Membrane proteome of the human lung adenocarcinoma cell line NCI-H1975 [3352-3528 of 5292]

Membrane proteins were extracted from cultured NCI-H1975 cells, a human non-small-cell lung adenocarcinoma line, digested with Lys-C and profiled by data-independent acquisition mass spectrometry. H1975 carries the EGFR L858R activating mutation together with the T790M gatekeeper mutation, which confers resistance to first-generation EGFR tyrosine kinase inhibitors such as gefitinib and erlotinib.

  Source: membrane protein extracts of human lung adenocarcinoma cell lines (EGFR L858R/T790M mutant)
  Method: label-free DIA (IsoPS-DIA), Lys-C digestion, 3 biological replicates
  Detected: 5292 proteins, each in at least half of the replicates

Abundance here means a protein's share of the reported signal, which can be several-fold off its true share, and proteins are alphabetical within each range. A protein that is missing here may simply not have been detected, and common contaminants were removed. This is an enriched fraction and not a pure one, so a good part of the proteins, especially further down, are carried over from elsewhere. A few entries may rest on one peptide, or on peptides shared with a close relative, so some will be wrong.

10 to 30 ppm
  Lysosomal cobalamin transporter ABCD4 (ABCD4) [usual location: endoplasmic reticulum and lysosome]
  Abl interactor 1 (ABI1) [usual location: cytoplasm and nucleus]
  Short/branched chain specific acyl-CoA dehydrogenase, mitochondrial (ACADSB) [usual location: mitochondrion]
  Acyl-coenzyme A thioesterase 2, mitochondrial (ACOT2) [usual location: mitochondrion]
  Proteasomal ubiquitin receptor ADRM1 (ADRM1) [usual location: cytoplasm and nucleus]
  S-adenosylhomocysteine hydrolase-like protein 1 (AHCYL1) [usual location: endoplasmic reticulum and cytoplasm]
  Ferroptosis suppressor protein 1 (AIFM2) [usual location: lipid droplet and cell membrane]
  A-kinase anchor protein 9 (AKAP9) [usual location: Golgi and cytoplasm]
  RAC-alpha serine/threonine-protein kinase (AKT1) [usual location: cytoplasm and nucleus]
  Methylmalonate-semialdehyde/malonate-semialdehyde dehydrogenase [acylating], mitochondrial (ALDH6A1) [usual location: mitochondrion]
  Ankyrin repeat domain-containing protein 50 (ANKRD50) [usual location: endosome]
  Apolipoprotein L6 (APOL6) [usual location: cytoplasm]
  Serine/threonine-protein kinase ATR (ATR) [usual location: nucleus and chromosome]
  Beta-1,4-galactosyltransferase 7 (B4GALT7) [usual location: Golgi]
  Bcl-2-like protein 12 (BCL2L12)
  F-actin-capping protein subunit alpha-1 (CAPZA1) [usual location: cytoplasm and cytoskeleton]
  Calcium-regulated heat-stable protein 1 (CARHSP1) [usual location: cytoplasm and p-body]
  Carbonyl reductase [NADPH] 1 (CBR1) [usual location: cytoplasm]
  Coiled-coil domain-containing protein 186 (CCDC186)
  Girdin (CCDC88A) [usual location: cell membrane and cytoplasm]
  CD2-associated protein (CD2AP) [usual location: cytoplasm and cytoskeleton]
  Cell division cycle 5-like protein (CDC5L) [usual location: nucleus and cytoplasm]
  Cadherin-6 (CDH6) [usual location: cell membrane]
  Cadherin EGF LAG seven-pass G-type receptor 1 (CELSR1) [usual location: cell membrane]
  Centrin-2 (CETN2) [usual location: cytoplasm and cytoskeleton]
  Calcium homeostasis endoplasmic reticulum protein (CHERP) [usual location: cytoplasm and perinuclear region]
  Charged multivesicular body protein 4c (CHMP4C/CHMP4B) [usual location: cytoplasm and cytosol]
  Cysteine and histidine-rich domain-containing protein 1 (CHORDC1)
  CLIP-associating protein 2 (CLASP2) [usual location: cytoplasm and cytoskeleton]
  Calmin (CLMN) [usual location: membrane]
  Cytochrome c oxidase assembly protein COX18, mitochondrial (COX18) [usual location: mitochondrion]
  Ceruloplasmin (CP) [usual location: secreted]
  Copine-5 (CPNE5) [usual location: perikaryon and cell projection]
  CTD small phosphatase-like protein (CTDSPL) [usual location: nucleus]
  DnaJ homolog subfamily A member 3, mitochondrial (DNAJA3) [usual location: mitochondrion and cytoplasm]
  DnaJ homolog subfamily B member 2 (DNAJB2) [usual location: cytoplasm and nucleus]
  UDP-N-acetylglucosamine--dolichyl-phosphate N-acetylglucosaminephosphotransferase (DPAGT1) [usual location: endoplasmic reticulum]
  Dermatan-sulfate epimerase (DSE) [usual location: endoplasmic reticulum and Golgi]
  Segment polarity protein dishevelled homolog DVL-3 (DVL3) [usual location: cytoplasm]
  Ethylmalonyl-CoA decarboxylase (ECHDC1) [usual location: cytoplasm and cytosol]
  Enoyl-CoA hydratase domain-containing protein 3, mitochondrial (ECHDC3) [usual location: mitochondrion]
  Ephrin-A5 (EFNA5) [usual location: cell membrane and membrane]
  ER membrane protein complex subunit 4 (EMC4) [usual location: endoplasmic reticulum]
  Emerin (EMD) [usual location: nucleus]
  Electron transfer flavoprotein-ubiquinone oxidoreductase, mitochondrial (ETFDH) [usual location: mitochondrion]
  Exosome complex component CSL4 (EXOSC1) [usual location: nucleus and nucleolus]
  Exosome complex component RRP45 (EXOSC9) [usual location: cytoplasm and nucleus]
  Fatty acid-binding protein, brain (FABP7) [usual location: cytoplasm]
  FAST kinase domain-containing protein 2, mitochondrial (FASTKD2) [usual location: mitochondrion]
  FAST kinase domain-containing protein 5, mitochondrial (FASTKD5) [usual location: mitochondrion]
  Peptidyl-prolyl cis-trans isomerase FKBP5 (FKBP5) [usual location: cytoplasm and nucleus]
  Beta-galactosidase-1-like protein 2 (GLB1L2) [usual location: secreted]
  Glioma pathogenesis-related protein 1 (GLIPR1) [usual location: membrane]
  Glycerol-3-phosphate dehydrogenase 1-like protein (GPD1L) [usual location: cytoplasm]
  GRAM domain-containing protein 4 (GRAMD4) [usual location: mitochondrion and endoplasmic reticulum]
  HEAT repeat-containing protein 5A (HEATR5A)
  Heterogeneous nuclear ribonucleoprotein H2 (HNRNPH2) [usual location: nucleus and nucleoplasm]
  HCLS1-binding protein 3 (HS1BP3)
  Heparan sulfate 2-O-sulfotransferase 1 (HS2ST1) [usual location: Golgi]
  Immediate early response 3-interacting protein 1 (IER3IP1) [usual location: endoplasmic reticulum]
  Intraflagellar transport protein 140 homolog (IFT140) [usual location: cytoplasm and cytoskeleton]
  Integrin-linked kinase-associated serine/threonine phosphatase 2C (ILKAP) [usual location: cytoplasm]
  Integrator complex subunit 1 (INTS1) [usual location: nucleus]
  Integrator complex subunit 14 (INTS14) [usual location: nucleus]
  Importin-9 (IPO9) [usual location: cytoplasm and nucleus]
  Sickle tail protein homolog (KIAA1217) [usual location: cytoplasm and cytoskeleton]
  Kinesin-like protein KIF21A (KIF21A) [usual location: cytoplasm and cytoskeleton]
  Kinesin-like protein KIF22 (KIF22) [usual location: nucleus and cytoplasm]
  Laminin subunit beta-3 (LAMB3) [usual location: secreted and extracellular space]
  Laminin subunit gamma-2 (LAMC2) [usual location: secreted and extracellular space]
  Ribosomal biogenesis protein LAS1L (LAS1L) [usual location: nucleus and nucleolus]
  DNA ligase 1 (LIG1) [usual location: nucleus]
  LIM and senescent cell antigen-like-containing domain protein 1 (LIMS1/LIMS2) [usual location: cell junction and focal adhesion]
  Protein LSM14 homolog A (LSM14A) [usual location: cytoplasm and p-body]
  Mitotic spindle assembly checkpoint protein MAD2A (MAD2L1) [usual location: nucleus and chromosome]
  Beta-mannosidase (MANBA) [usual location: lysosome]
  Midasin (MDN1) [usual location: nucleus and nucleolus]
  Enoyl-[acyl-carrier-protein] reductase, mitochondrial (MECR) [usual location: mitochondrion and cytoplasm]
  eEF1A lysine and N-terminal methyltransferase (METTL13) [usual location: cytoplasm and nucleus]
  GATOR2 complex protein MIOS (MIOS) [usual location: lysosome]
  Motile sperm domain-containing protein 1 (MOSPD1) [usual location: endoplasmic reticulum and Golgi]
  Myelin protein zero-like protein 2 (MPZL2) [usual location: membrane]
  Maestro heat-like repeat-containing protein family member 1 (MROH1) [usual location: lysosome]
  Large ribosomal subunit protein uL18m (MRPL18) [usual location: mitochondrion]
  Ribosome-recycling factor, mitochondrial (MRRF) [usual location: mitochondrion]
  Unconventional myosin-Va (MYO5A)
  N-alpha-acetyltransferase 35, NatC auxiliary subunit (NAA35) [usual location: cytoplasm]
  Alpha-soluble NSF attachment protein (NAPA) [usual location: cell membrane]
  Gamma-soluble NSF attachment protein (NAPG) [usual location: membrane and Golgi]
  Next to BRCA1 gene 1 protein (NBR1) [usual location: cytoplasm and cytoplasmic vesicle]
  Complex I intermediate-associated protein 30, mitochondrial (NDUFAF1) [usual location: mitochondrion]
  NADH dehydrogenase [ubiquinone] 1 beta subcomplex subunit 5, mitochondrial (NDUFB5) [usual location: mitochondrion]
  Nuclear factor NF-kappa-B p100 subunit (NFKB2) [usual location: nucleus and cytoplasm]
  H/ACA ribonucleoprotein complex subunit 3 (NOP10) [usual location: nucleus and nucleolus]
  Neurogenic locus notch homolog protein 1 (NOTCH1) [usual location: cell membrane and late endosome membrane]
  Ribosome biogenesis protein NSA2 homolog (NSA2) [usual location: nucleus and nucleolus]
  Cytosolic purine 5'-nucleotidase (NT5C2) [usual location: cytoplasm and cytosol]
  Nucleoporin p58/p45 (NUP58) [usual location: nucleus and nuclear pore complex]
  Nuclear valosin-containing protein-like (NVL) [usual location: nucleus and nucleoplasm]
  Origin recognition complex subunit 5 (ORC5) [usual location: nucleus and chromosome]
  3-oxoacyl-[acyl-carrier-protein] synthase, mitochondrial (OXSM) [usual location: mitochondrion]
  Proton-activated chloride channel (PACC1) [usual location: cell membrane]
  Protocadherin-7 (PCDH7) [usual location: cell membrane]
  2',5'-phosphodiesterase 12 (PDE12) [usual location: mitochondrion]
  Phosphatidylethanolamine-binding protein 1 (PEBP1) [usual location: cytoplasm]
  Protein pelota homolog (PELO) [usual location: cytoplasm]
  Peroxisomal membrane protein PEX13 (PEX13) [usual location: peroxisome]
  Peroxisomal biogenesis factor 19 (PEX19) [usual location: cytoplasm and peroxisome]
  Phosphatase and actin regulator 4 (PHACTR4) [usual location: cytoplasm and cell projection]
  Phosphatidylinositol 4-kinase type 2-beta (PI4K2B) [usual location: cytoplasm and cytosol]
  Serine/threonine-protein kinase N1 (PKN1) [usual location: cytoplasm and nucleus]
  Mitochondrial-processing peptidase subunit alpha (PMPCA) [usual location: mitochondrion]
  Bifunctional polynucleotide phosphatase/kinase (PNKP) [usual location: nucleus and chromosome]
  DNA-directed RNA polymerase II subunit RPB7 (POLR2G) [usual location: nucleus]
  Protein phosphatase 3 catalytic subunit alpha (PPP3CA) [usual location: cytoplasm and cell membrane]
  Lysosomal Pro-X carboxypeptidase (PRCP) [usual location: lysosome]
  Protein kinase C eta type (PRKCH) [usual location: cytoplasm]
  Proline and serine-rich protein 2 (PROSER2)
  Pre-mRNA-processing factor 40 homolog B (PRPF40B) [usual location: nucleus]
  Presenilin-2 (PSEN2) [usual location: endoplasmic reticulum and Golgi]
  Proteasome activator complex subunit 4 (PSME4) [usual location: cytoplasm and cytosol]
  Polypyrimidine tract-binding protein 3 (PTBP3)
  Phosphatidylserine synthase 1 (PTDSS1) [usual location: endoplasmic reticulum]
  Tyrosine-protein phosphatase non-receptor type 3 (PTPN3) [usual location: cell membrane and cytoplasm]
  Pseudouridylate synthase 1 homolog (PUS1) [usual location: mitochondrion and nucleus]
  Ras-related protein Rab-7b (RAB7B) [usual location: late endosome and lysosome]
  mRNA export factor RAE1 (RAE1) [usual location: cytoplasm and nucleus]
  Ran-binding protein 6 (RANBP6) [usual location: cytoplasm and nucleus]
  Rap1 GTPase-GDP dissociation stimulator 1 (RAP1GDS1) [usual location: cytoplasm and cytosol]
  Ras-associated and pleckstrin homology domains-containing protein 1 (RAPH1) [usual location: cell membrane and cell projection]
  RNA-binding protein 26 (RBM26)
  RNA-binding protein 34 (RBM34) [usual location: nucleus and nucleolus]
  Rho-related GTP-binding protein RhoQ (RHOQ) [usual location: cytoplasm and cell membrane]
  Receptor-interacting serine/threonine-protein kinase 2 (RIPK2) [usual location: cytoplasm and cell membrane]
  Regulator of microtubule dynamics protein 1 (RMDN1) [usual location: cytoplasm and cytoskeleton]
  E3 ubiquitin-protein ligase RNF185 (RNF185) [usual location: mitochondrion and endoplasmic reticulum]
  Regulatory-associated protein of mTOR (RPTOR) [usual location: lysosome and cytoplasm]
  Protein transport protein Sec24D (SEC24D) [usual location: cytoplasmic vesicle and copii-coated vesicle membrane]
  Sideroflexin-2 (SFXN2) [usual location: mitochondrion]
  SID1 transmembrane family member 2 (SIDT2) [usual location: lysosome and cell membrane]
  Superkiller complex protein 2 (SKIC2) [usual location: nucleus and cytoplasm]
  Natural resistance-associated macrophage protein 2 (SLC11A2) [usual location: early endosome membrane and apical cell membrane]
  Mothers against decapentaplegic homolog 2 (SMAD2) [usual location: cytoplasm and nucleus]
  SWI/SNF-related matrix-associated actin-dependent regulator of chromatin subfamily A containing DEAD/H box 1 (SMARCAD1) [usual location: nucleus and chromosome]
  E3 ubiquitin-protein ligase SMURF1 (SMURF1) [usual location: cytoplasm and cell membrane]
  Sorting nexin-1 (SNX1) [usual location: endosome membrane and Golgi]
  Sorbin and SH3 domain-containing protein 1 (SORBS1) [usual location: cell junction and adherens junction]
  Sperm-associated antigen 1 (SPAG1) [usual location: cytoplasm and dynein axonemal particle]
  Spartin (SPART) [usual location: cytoplasm and midbody]
  Proto-oncogene tyrosine-protein kinase Src (SRC) [usual location: cell membrane and mitochondrion]
  Serum response factor-binding protein 1 (SRFBP1) [usual location: cytoplasm and perinuclear region]
  SLIT-ROBO Rho GTPase-activating protein 1 (SRGAP1)
  Syntaxin-17 (STX17) [usual location: endoplasmic reticulum and smooth endoplasmic reticulum membrane]
  Small ubiquitin-related modifier 1 (SUMO1) [usual location: nucleus and cytoplasm]
  SUN domain-containing protein 2 (SUN2) [usual location: nucleus and endosome membrane]
  Transcription elongation factor SPT5 (SUPT5H) [usual location: nucleus]
  Transcription initiation factor TFIID subunit 1 (TAF1/TAF1L) [usual location: nucleus]
  Serine/threonine-protein kinase TAO2 (TAOK2) [usual location: cytoplasmic vesicle membrane and cytoplasm]
  Mitochondrial import inner membrane translocase subunit Tim21 (TIMM21) [usual location: mitochondrion]
  Transmembrane protein 39A (TMEM39A) [usual location: endoplasmic reticulum]
  Cellular tumor antigen p53 (TP53) [usual location: cytoplasm and nucleus]
  Trophoblast glycoprotein (TPBG) [usual location: cell membrane]
  E3 ubiquitin-protein ligase TRIM56 (TRIM56) [usual location: cytoplasm]
  tRNA (guanine(37)-N(1))-methyltransferase (TRMT5) [usual location: mitochondrion and nucleus]
  Short transient receptor potential channel 6 (TRPC6) [usual location: cell membrane]
  Tetraspanin-6 (TSPAN6) [usual location: membrane]
  Tubulin beta-4B chain (TUBB4B) [usual location: cytoplasm and cytoskeleton]
  UDP-N-acetylhexosamine pyrophosphorylase-like protein 1 (UAP1L1)
  Ubiquinol-cytochrome c reductase complex assembly factor 1 (UQCC1) [usual location: mitochondrion and cytoplasmic vesicle]
  Ubiquitin carboxyl-terminal hydrolase 19 (USP19) [usual location: endoplasmic reticulum]
  Ubiquitin carboxyl-terminal hydrolase 29 (USP29) [usual location: cytoplasm and perinuclear region]
  Vacuolar protein sorting-associated protein 26C (VPS26C) [usual location: endosome]
  Vacuolar protein sorting-associated protein 52 homolog (VPS52) [usual location: Golgi and endosome membrane]
  Vacuolar protein sorting-associated protein 53 homolog (VPS53) [usual location: Golgi and endosome membrane]
  Vesicle transport through interaction with t-SNAREs homolog 1A (VTI1A) [usual location: cytoplasmic vesicle and Golgi]
  YTH domain-containing family protein 3 (YTHDF3) [usual location: cytoplasm and cytosol]
  Zinc finger CCHC-type and RNA-binding motif-containing protein 1 (ZCRB1) [usual location: nucleus and nucleoplasm]